Title: Slc33a1 (Acetyl-coenzyme A transporter 1), Rattus norvegicus [Q6AYY8]

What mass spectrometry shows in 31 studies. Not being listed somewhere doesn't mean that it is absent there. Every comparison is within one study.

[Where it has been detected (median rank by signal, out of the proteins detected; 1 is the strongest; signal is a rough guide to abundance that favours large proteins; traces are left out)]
* submandibular gland [rank 760 of 4700 (1 study)]
* RCS cells [rank 710 of 3400 (1 study)]
* primary hepatocytes [rank 1000 of 2200 (1 study)]
* INS-1 832/13 cells [rank 1600 of 3200 (1 study)]
* prostate [rank 1800 of 3900 (1 study)]
* lateral septum [rank 2000 of 3800 (1 study)]
* cardiomyocyte-neuron co-culture [rank 1600 of 2500 (1 study)]
* INS-1E cells [rank 3300 of 10000 (1 study)]
* bone marrow mesenchymal stromal cells [rank 2900 of 7300 (1 study)]
* liver [rank 2200 of 4100 (5 studies, 1200 to 2800)]
* spinal cord [rank 2900 of 6000 (2 studies, 2700 to 3100)]
* kidney tubules [rank 2900 of 5900 (1 study)]
* glomerulus [rank 3500 of 6200 (1 study)]
* neurointermediate lobe of pituitary [rank 4000 of 7400 (2 studies, 3800 to 4100)]
* INS-1 cells [rank 3200 of 4600 (1 study)]
* NR8383 cells [rank 3800 of 6000 (1 study)]
* heart [rank 4400 of 6700 (1 study)]
* frontal cortex [rank 4400 of 6700 (1 study)]
* cultured neuronal cells [rank 4400 of 6300 (1 study)]
* hippocampus [rank 5100 of 8500 (2 studies, 4800 to 5400)]

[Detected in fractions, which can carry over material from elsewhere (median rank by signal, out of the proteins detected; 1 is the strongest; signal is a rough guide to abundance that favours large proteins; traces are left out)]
* INS-1E cells, membranes [rank 1400 of 9300 (1 study)]
* liver, microsomes [rank 1300 of 5400 (1 study)]

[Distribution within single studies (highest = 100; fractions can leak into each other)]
* angiotumoroids 100, microvascular fragment spheroids 51, tumor cell spheroids 33
* fractions of INS-1E cells: membranes 100, whole 31, nucleus 15

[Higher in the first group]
* angiotumoroids of primary rat breast tumor cells co-cultured with adipose-derived microvascular fragments in low-attachment culture vs spheroids of primary rat breast tumor cells grown in low-attachment culture | angiotumoroid (tumor cells plus microvascular fragments) vs tumor cell spheroid | 2.6× (n=4)
* angiotumoroids of primary rat breast tumor cells co-cultured with adipose-derived microvascular fragments in low-attachment culture vs spheroids of rat adipose-derived microvascular fragments grown in low-attachment culture | angiotumoroid (tumor cells plus microvascular fragments) vs microvascular fragment spheroid | 2× (n=4)

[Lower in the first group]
* membrane-enriched fraction of rat L6 myoblast cell line differentiated into myotubes | 7-day myotubes vs undifferentiated myoblasts | 1.3× (n=3)

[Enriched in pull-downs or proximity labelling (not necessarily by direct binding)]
* streptavidin pull-downs of pacSph-labelled sphingolipid-protein complexes from Sgpl1-knockout rat Ins1E cells | UV crosslinking vs no UV, after pacSph labelling | 4.3× (n=4, technical repeats)

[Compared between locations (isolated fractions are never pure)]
* Rattus norvegicus INS-1E cells | membrane fraction vs total lysate | 2.6× higher (n=3)
* Rattus norvegicus INS-1E cells | nucleus vs total lysate | 2.1× lower (n=3)

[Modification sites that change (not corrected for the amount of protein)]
* S484 phosphorylation (Q6AYY8): kidney of Wistar rats | cyclosporine A (3 days) vs saline vehicle | 4× higher (n=4)